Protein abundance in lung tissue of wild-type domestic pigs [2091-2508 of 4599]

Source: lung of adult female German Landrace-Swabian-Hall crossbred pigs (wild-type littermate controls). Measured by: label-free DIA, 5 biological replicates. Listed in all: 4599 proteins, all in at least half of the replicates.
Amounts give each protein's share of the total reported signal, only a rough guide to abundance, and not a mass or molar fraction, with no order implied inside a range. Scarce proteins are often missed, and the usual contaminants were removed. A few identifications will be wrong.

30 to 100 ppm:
gene_name,protein
ABCF1,ATP-binding cassette sub-family F member 1
ABHD10,"Abhydrolase domain containing 10, depalmitoylase"
ABLIM3,Actin binding LIM protein family member 3
ABR,Active breakpoint cluster region-related protein
ABRAXAS2,"Abraxas 2, BRISC complex subunit"
ACAP1,"Arf-GAP with coiled-coil, ANK repeat and PH domain-containing protein 1"
ACBD3,Acyl-CoA binding domain containing 3
ACP2,"Acid phosphatase 2, lysosomal"
ADGRE5,Adhesion G protein-coupled receptor E5
ADRM1,Uncharacterized protein
AFMID,Kynurenine formamidase
AGK,Acylglycerol kinase
AGL,4-alpha-glucanotransferase
AGO2,Protein argonaute-2
AIMP2,Aminoacyl tRNA synthase complex-interacting multifunctional protein 2
ALDH1A3,Aldehyde dehydrogenase 1 family member A3
ALPL,Alkaline phosphatase
ANO10,Anoctamin
APOBR,Apolipoprotein B receptor
APOO,MICOS complex subunit
APOOL,MICOS complex subunit
APP,Amyloid-beta precursor protein
ARAP1,"ArfGAP with RhoGAP domain, ankyrin repeat and PH domain 1"
ARFGAP3,ADP ribosylation factor GTPase activating protein 3
ARL2,ADP ribosylation factor like GTPase 2
ARL3,ADP-ribosylation factor-like protein 3
ASL,Uncharacterized protein
ATP6V1H,V-type proton ATPase subunit H
ATXN10,Ataxin-10
ATXN3L,Ubiquitinyl hydrolase 1
AZGP1,"Alpha-2-glycoprotein 1, zinc-binding"
BABAM2,BRISC and BRCA1-A complex member 2
BAG3,BAG cochaperone 3
BCL2L13,BCL2 like 13
C12H17orf49,BPTF-associated chromatin complex component 1
C1QA,Complement C1q subcomponent subunit A
C2H11orf58,Small acidic protein
C9H11orf54,Chromosome 9 C11orf54 homolog
CADM1,Cell adhesion molecule 1
CAP2,Adenylyl cyclase-associated protein
CAPN5,Calpain 5
CASK,Uncharacterized protein
CBL,E3 ubiquitin-protein ligase CBL
CCDC124,Coiled-coil domain containing 124
CCDC22,Coiled-coil domain-containing protein 22
CCDC6,Coiled-coil domain containing 6
CCDC93,Coiled-coil domain-containing protein 93
CCDC9B,Coiled-coil domain containing 9B
CD36,Glycoprotein IIIb
CD55,Uncharacterized protein
CDC42BPG,Non-specific serine/threonine protein kinase
CDH11,Cadherin 11
CDKN2AIP,CDKN2A-interacting protein isoform 1
CELF1,CUGBP Elav-like family member 1
CGGBP1,CGG triplet repeat-binding protein 1
CHMP6,Charged multivesicular body protein 6
CIAPIN1,Anamorsin
CLNS1A,"Chloride channel, nucleotide sensitive 1A"
CNBP,CCHC-type zinc finger nucleic acid binding protein
COLGALT1,Glycosyltransferase 25 domain containing 1
COMMD8,COMM domain containing 8
CORO2B,Coronin
COX7A2L,Cytochrome c oxidase subunit 7A2 like
CPSF7,Cleavage and polyadenylation specific factor 7
CYP20A1,Uncharacterized protein
DBN1,Drebrin 1
DBT,Dihydrolipoamide acetyltransferase component of pyruvate dehydrogenase complex
DCTN5,Dynactin subunit 5
DCTN6,Dynactin subunit 6
DDO,D-aspartate oxidase
DENND10,Protein FAM45A isoform X2
DENND3,DENN domain containing 3
DENR,Density-regulated protein
DERA,2-deoxy-D-ribose 5-phosphate aldolase
DIAPH2,Diaphanous related formin 2
DMD,Dystrophin
DNAJB11,DnaJ homolog subfamily B member 11
DTD1,D-aminoacyl-tRNA deacylase
DUSP3,Dual specificity protein phosphatase
ECHDC1,Ethylmalonyl-CoA decarboxylase 1
EFR3A,EFR3 homolog A
EIF2A,Eukaryotic translation initiation factor 2A
ELMO2,Engulfment and cell motility 2
EML3,EMAP like 3
EPB41L5,Band 4.1-like protein 5
ERAP1,Aminopeptidase
ERMP1,Endoplasmic reticulum metallopeptidase 1
EVL,Ena/VASP-like protein
FAF1,Fas associated factor 1
FBXO44,Uncharacterized protein
FBXO7,F-box protein 7
FEN1,Flap endonuclease 1
FGL2,Fibrinogen like 2
FMNL3,Formin like 3
FN3KRP,Protein-ribulosamine 3-kinase
GABPA,Uncharacterized protein
GAK,Cyclin G associated kinase
GALT,Galactose-1-phosphate uridylyltransferase
GAMT,Guanidinoacetate N-methyltransferase
GAPVD1,GTPase activating protein and VPS9 domains 1
GBA1,Lysosomal acid glucosylceramidase
GCA,Grancalcin
GHITM,Growth hormone-inducible transmembrane protein
GLA,Alpha-galactosidase
GMFB,Glia maturation factor
GMPPA,Mannose-1-phosphate guanylyltransferase regulatory subunit alpha
GMPS,Glutamine amidotransferase
GNL1,G domain-containing protein
GPHN,Domain E
GRK2,G protein-coupled receptor kinase
GSK3B,Glycogen synthase kinase-3 beta
GUCY1B1,Guanylate cyclase
GYS1,Glycogen [starch] synthase
H6PD,Hexose-6-phosphate dehydrogenase/glucose 1-dehydrogenase
HCK,Tyrosine-protein kinase
HEBP2,Uncharacterized protein
HMOX2,Heme oxygenase (biliverdin-producing)
HNRNPH2,Heterogeneous nuclear ribonucleoprotein H2
HOMER3,Homer protein homolog 3 isoform X1
HSDL2,Hydroxysteroid dehydrogenase like 2
ITGAV,Integrin subunit alpha V
ITPA,Inosine triphosphatase
KLC4,Kinesin light chain
KPNA4,Importin subunit alpha
LARP1,"La ribonucleoprotein 1, translational regulator"
LDB3,Uncharacterized protein
LGALSL,Galectin
LMAN1,"Lectin, mannose binding 1"
LNPK,Endoplasmic reticulum junction formation protein lunapark
LOC100512873,Antileukoproteinase
LOC100621260,START domain-containing protein
LOC100626015,SpaA domain-containing protein
LOC110258309,C1q domain-containing protein
LPCAT1,Lysophosphatidylcholine acyltransferase 1
LPCAT3,Lysophosphatidylcholine acyltransferase 3
LPXN,Leupaxin
LRPPRC,Leucine rich pentatricopeptide repeat containing
LRRC25,Leucine rich repeat containing 25
LRRC57,Leucine-rich repeat-containing protein 57
LUC7L3,LUC7 like 3 pre-mRNA splicing factor
MACROD1,Mono-ADP ribosylhydrolase 1
MAP1S,Microtubule associated protein 1S
MAP2,Microtubule-associated protein
MAP2K3,Mitogen-activated protein kinase kinase 3
MAPK14,Mitogen-activated protein kinase 14
MAVS,Mitochondrial antiviral signaling protein
MBOAT7,Membrane bound O-acyltransferase domain containing 7
MINDY1,Ubiquitin carboxyl-terminal hydrolase
MMS19,MMS19 nucleotide excision repair protein
MRPL12,Mitochondrial ribosomal protein L12
MYBBP1A,MYB binding protein 1a
MYCT1,MYC target 1
MYO6,Unconventional myosin-VI
NAA50,N-acetyltransferase domain-containing protein
NAAA,Ceramidase
NAGLU,N-acetyl-alpha-glucosaminidase
NCF1,Uncharacterized protein
NCF4,Neutrophil cytosol factor 4 isoform X3
NCOA5,Nuclear receptor coactivator 5
NDUFA6,Complex I-B14
NDUFB11,Complex I-ESSS
NDUFB3,Complex I-B12
NDUFB4,Complex I-B15
NDUFC2,NADH dehydrogenase [ubiquinone] 1 subunit C2
NDUFS5,Complex I-15 kDa
NENF,Neudesin neurotrophic factor
NIPSNAP2,NIPSNAP domain-containing protein
NPC1,NPC intracellular cholesterol transporter 1
NPEPL1,Aminopeptidase like 1
NR3C1,Glucocorticoid receptor
NRF1,Nuclear respiratory factor 1
NRM,Nurim
NTN4,Netrin 4
NUP210,Nucleoporin 210
NUP98,Nuclear pore complex protein Nup96
PABPN1,Poly(A)-binding protein nuclear 1
PAICS,AIR carboxylase
PAPSS1,3'-phosphoadenosine-5'-phosphosulfate synthase
PATJ,PATJ crumbs cell polarity complex component
PBXIP1,Pre-B-cell leukemia transcription factor-interacting protein 1 isoform 1
PCTP,START domain-containing protein
PCYT1A,CTP_transf_like domain-containing protein
PDGFRB,Platelet-derived growth factor receptor beta
PFDN5,Uncharacterized protein
PFN2,Profilin
PGP,Phosphoglycolate phosphatase
PHACTR2,Phosphatase and actin regulator
PI4KA,Phosphatidylinositol 4-kinase alpha
PKN1,Protein kinase C
PLCB1,"1-phosphatidylinositol 4,5-bisphosphate phosphodiesterase"
PLCG2,"1-phosphatidylinositol 4,5-bisphosphate phosphodiesterase gamma"
PLEKHF2,Pleckstrin homology and FYVE domain containing 2
PLIN5,Perilipin 5
PLOD3,Procollagen-lysine 5-dioxygenase
PLSCR3,Phospholipid scramblase
PNN,Pinin
PNPO,Pyridoxal 5'-phosphate synthase
POLR2A,DNA-directed RNA polymerase subunit
PPIG,Peptidylprolyl isomerase G
PPIL3,Peptidyl-prolyl cis-trans isomerase
PPP2R5A,Serine/threonine-protein phosphatase 2A 56 kDa regulatory subunit
PPP6R1,Protein phosphatase 6 regulatory subunit 1
PRKAB1,5'-AMP-activated protein kinase subunit beta-1
PRKACB,cAMP-dependent protein kinase catalytic subunit beta
PRKAG1,5'-AMP-activated protein kinase subunit gamma-1
PRPF6,PRP6 homolog
PSMB10,Proteasome subunit beta
PTGR2,15-oxoprostaglandin 13-reductase
PTPN12,Tyrosine-protein phosphatase non-receptor type 12
PTPRA,Protein-tyrosine-phosphatase
PUDP,Pseudouridine-5'-phosphatase isoform b
RAB23,"RAB23, member RAS oncogene family"
RABEPK,Rab9 effector protein with kelch motifs
RANBP2,Uncharacterized protein
RANBP3,RAN binding protein 3
RASGRP2,RAS guanyl releasing protein 2
RBBP7,"RB binding protein 7, chromatin remodeling factor"
RBKS,Ribokinase
REPS1,RALBP1 associated Eps domain containing 1
RILP,Uncharacterized protein
RIPOR1,RHO family interacting cell polarization regulator 1
RMDN1,Regulator of microtubule dynamics 1
RNF123,Ring finger protein 123
RPA1,Replication protein A subunit
RPA3,Replication protein A3
RPL28,60S ribosomal protein L28
RPL34,Large ribosomal subunit protein eL34
RTCA,RNA 3'-terminal phosphate cyclase
SBSPON,Somatomedin B and thrombospondin type 1 domain containing
SCFD1,Sec1 family domain containing 1
SCRIB,Scribble planar cell polarity protein
SDR39U1,Short chain dehydrogenase/reductase family 39U member 1
SEC23A,Protein transport protein SEC23
SEC23B,Protein transport protein SEC23
SEC24A,Protein transport protein Sec24A isoform 1
SELENOO,Selenoprotein O
SEPTIN6,Septin
SF3B6,Splicing factor 3B subunit 6
SH3KBP1,SH3 domain containing kinase binding protein 1
SLA-6,Ig-like domain-containing protein
SLC25A10,Solute carrier family 25 member 10
SLC34A2,Na(+)-dependent phosphate cotransporter 2B
SLC3A2,Solute carrier family 3 member 2
SMUG1,Single-strand-selective monofunctional uracil-DNA glycosylase 1
SNX4,Sorting nexin 4
SRP54,Signal recognition particle 54 kDa protein
SRPRB,Signal recognition particle receptor subunit beta
SSRP1,FACT complex subunit SSRP1
STAMBP,STAM binding protein
STAT6,Signal transducer and activator of transcription
STAU1,Staufen double-stranded RNA binding protein 1
STRN4,Striatin 4
SUPT16H,FACT complex subunit
SUPT5H,Transcription elongation factor SPT5
SYK,Tyrosine-protein kinase SYK
SYNE2,Spectrin repeat containing nuclear envelope protein 2
SYNJ2BP,Synaptojanin-2-binding protein
TACSTD2,Tumor-associated calcium signal transducer 2
TCERG1,Transcription elongation regulator 1
TM9SF2,Transmembrane 9 superfamily member
TMCO1,Calcium load-activated calcium channel
TMEM91,2-oxoisovalerate dehydrogenase subunit alpha
TOMM22,Mitochondrial import receptor subunit TOM22 homolog
TRIP10,Cdc42-interacting protein 4 isoform 1
TSFM,"Elongation factor Ts, mitochondrial"
TXNDC12,Thioredoxin domain-containing protein 12
UACA,Uveal autoantigen with coiled-coil domains and ankyrin repeats
UBAP2L,Ubiquitin associated protein 2 like
UBE2Z,Ubiquitin-conjugating enzyme E2 Z
UBQLN1,Ubiquilin 1
UBQLN2,Ubiquilin 2
UBXN1,UBX domain protein 1
UBXN4,UBX domain protein 4
UNC45A,Unc-45 myosin chaperone A
VPS26C,Down syndrome critical region protein 3 isoform 1
VPS36,Vacuolar protein-sorting-associated protein 36
VPS45,Vacuolar protein sorting 45 homolog
WASHC1,WH2 domain-containing protein
WDR37,WD repeat domain 37
WDR77,WD repeat domain 77
WDR81,WD repeat domain 81
YBX3,Y-box binding protein 3
ZC3H18,Zinc finger CCCH domain-containing protein 18 isoform X1
ZC3HAV1,Zinc finger CCCH-type antiviral protein 1 isoform 1

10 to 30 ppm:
gene_name,description
AARSD1,Alanyl-tRNA editing protein Aarsd1
ADGRL2,Adhesion G protein-coupled receptor L2
ALG5,Dolichyl-phosphate beta-glucosyltransferase
ANTXR2,Anthrax toxin receptor
AP3M1,AP-3 complex subunit mu-1
AP3S1,Clat_adaptor_s domain-containing protein
APBB1IP,Amyloid beta precursor protein binding family B member 1 interacting protein
APOM,Apolipoprotein M
ARHGAP27,Rho GTPase activating protein 27
ASPSCR1,"ASPSCR1 tether for SLC2A4, UBX domain containing"
ATP5PF,"ATP synthase peripheral stalk subunit F6, mitochondrial"
ATXN2L,Ataxin 2 like
BABAM1,BRISC and BRCA1-A complex member 1
C17H20orf27,Chromosome 17 C20orf27 homolog
C6,Complement component C6
C8A,Complement C8 alpha chain
CAPS,Calcyphosin isoform a
CCAR1,Cell division cycle and apoptosis regulator 1
CCDC50,Coiled-coil domain containing 50
CHIA,Chitinase
CHORDC1,Cysteine and histidine-rich domain-containing protein 1
CIAO2B,Cytosolic iron-sulfur assembly component 2B
CLPP,ATP-dependent Clp protease proteolytic subunit
CSNK2A2,Casein kinase 2 alpha 2
CTSA,Carboxypeptidase
CUL5,Cullin 5
DDX23,RNA helicase
DIS3,"DIS3 homolog, exosome endoribonuclease and 3'-5' exoribonuclease"
DNAJB1,DnaJ heat shock protein family (Hsp40) member B1
DPM1,Dolichol-phosphate mannosyltransferase subunit 1
DST,Uncharacterized protein
ECI2,Enoyl-CoA delta isomerase 2
EDC4,Enhancer of mRNA-decapping protein 4
EFNB1,Ephrin B1
EHHADH,Enoyl-CoA hydratase
EMC2,ER membrane protein complex subunit 2
ERC1,ELKS/RAB6-interacting/CAST family member 1
EXOC3,Exocyst complex component 3
EXOC4,Exocyst complex component Sec8
EXOC7,Exocyst complex component 7
EXOC8,Exocyst complex component 8
FAF2,FAS-associated factor 2
FAM114A1,Family with sequence similarity 114 member A1
FARSB,Phenylalanyl-tRNA synthetase beta subunit
FBLN2,Uncharacterized protein
FCHO2,F-BAR domain only protein 2
FIP1L1,FIP1-like 1 protein
G3BP2,G3BP stress granule assembly factor 2
GCDH,"Glutaryl-CoA dehydrogenase, mitochondrial"
GGT1,Glutathione hydrolase 1 proenzyme
GON7,EKC/KEOPS complex subunit GON7
GP5,Glycoprotein V platelet
GRPEL1,GrpE protein homolog
GUK1,Guanylate kinase
GULP1,GULP PTB domain containing engulfment adaptor 1
HIKESHI,Protein Hikeshi
HMGCL,Hydroxymethylglutaryl-CoA lyase
HPGD,15-hydroxyprostaglandin dehydrogenase
IDE,Insulin degrading enzyme
IL1RN,Interleukin-1 receptor antagonist protein
ITIH5,Inter-alpha-trypsin inhibitor heavy chain 5
ITM2B,Integral membrane protein 2B
KLKB1,Kallikrein B1
LOC100526209,Ribonucleoprotein PTB-binding 1
LRRC59,Leucine rich repeat containing 59
MAP1B,Microtubule associated protein 1B
MAPRE3,Microtubule associated protein RP/EB family member 3
MARS1,"Methionine--tRNA ligase, cytoplasmic"
MPZL1,Myelin protein zero like 1
MRC1,Mannose receptor C-type 1
MX2,Interferon-induced GTP-binding protein Mx2
MYO1F,Myosin IF
NDRG3,N-myc downstream-regulated gene 3 protein
NDUFA12,NADH dehydrogenase [ubiquinone] 1 alpha subcomplex subunit 12
NDUFA2,NADH dehydrogenase [ubiquinone] 1 alpha subcomplex subunit 2
NDUFS4,"NADH dehydrogenase [ubiquinone] iron-sulfur protein 4, mitochondrial"
NDUFV2,"NADH dehydrogenase [ubiquinone] flavoprotein 2, mitochondrial"
NELFB,Negative elongation factor complex member B
NIT1,Nitrilase 1
NUDCD2,NudC domain containing 2
ODF2,Outer dense fiber of sperm tails 2
PACS1,Phosphofurin acidic cluster sorting protein 1
PARD6B,Par-6 family cell polarity regulator beta
PCOLCE,Procollagen C-endopeptidase enhancer
PHLDB1,Pleckstrin homology like domain family B member 1
PIR,Pirin
PLEKHA5,Pleckstrin homology domain containing A5
PPME1,Protein phosphatase methylesterase 1
PRKCA,Protein kinase C
PRPF40A,Pre-mRNA processing factor 40 homolog A
PSTPIP1,Proline-serine-threonine phosphatase interacting protein 1
PTGFRN,Prostaglandin F2 receptor inhibitor
PTS,6-pyruvoyl tetrahydrobiopterin synthase
PYM1,"PYM homolog 1, exon junction complex associated factor"
RAB8A,"RAB8A, member RAS oncogene family"
RABEP1,"Rabaptin, RAB GTPase binding effector protein 1"
RASA3,RAS p21 protein activator 3
RDH11,Uncharacterized protein
RNMT,mRNA cap guanine-N7 methyltransferase
S1PR1,Sphingosine 1-phosphate receptor 1
SERPINA5,Plasma serine protease inhibitor preproprotein
SH3BP1,Uncharacterized protein
SHMT2,Serine hydroxymethyltransferase
SLA-DMA,Ig-like domain-containing protein
SLC16A1,Monocarboxylate transporter 1
SLC25A13,Solute carrier family 25 member 13
SLC25A22,Mitochondrial glutamate carrier 1 isoform X1
SLC44A1,Solute carrier family 44 member 1
SLC6A2,Transporter
SMARCA2,"SWI/SNF related, matrix associated, actin dependent regulator of chromatin, subfamily a, member 2"
SNAPIN,SNARE-associated protein Snapin
SPTLC2,Serine palmitoyltransferase long chain base subunit 2
SREK1,Splicing regulatory glutamic acid and lysine rich protein 1
SRGN,Serglycin
SRSF4,PKS_ER domain-containing protein
STARD10,StAR related lipid transfer domain containing 10
SUN1,Sad1 and UNC84 domain containing 1
SUOX,Sulfite oxidase
TANGO2,Transport and golgi organization 2 homolog
TBC1D15,TBC1 domain family member 15
TBC1D2B,TBC1 domain family member 2B
TIPRL,TIP41-like protein
TOP1,DNA topoisomerase I
TSNAX,Uncharacterized protein
TSPO,Translocator protein
TUBG1,Tubulin gamma chain
UAP1,UDP-N-acetylglucosamine pyrophosphorylase 1
UBE2O,Ubiquitin conjugating enzyme E2 O
UCHL5,Ubiquitin carboxyl-terminal hydrolase isozyme L5
VKORC1,Vitamin-K-epoxide reductase (warfarin-sensitive)
VPS18,Vacuolar protein sorting-associated protein 18 homolog
VSIG4,V-set and immunoglobulin domain containing 4
WDR91,WD repeat-containing protein 91
ZNRD2,Sjoegren syndrome/scleroderma autoantigen 1 isoform 1